# A0A0D9S3W7 (Ribosomal_L6e_N domain-containing protein) in Chlorocebus sabaeus

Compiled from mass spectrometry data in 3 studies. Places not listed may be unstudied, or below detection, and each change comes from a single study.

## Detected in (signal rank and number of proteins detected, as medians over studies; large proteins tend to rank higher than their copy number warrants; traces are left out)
- COS-7 cells | no. 140 of 7900 (1 study)
- Vero E6 cells (Chlorocebus sabaeus with Severe acute respiratory syndrome coronavirus 2) | no. 870 of 2900 (2 studies, 760 to 990)
- Vero E6 cells | no. 1700 of 4000 (1 study)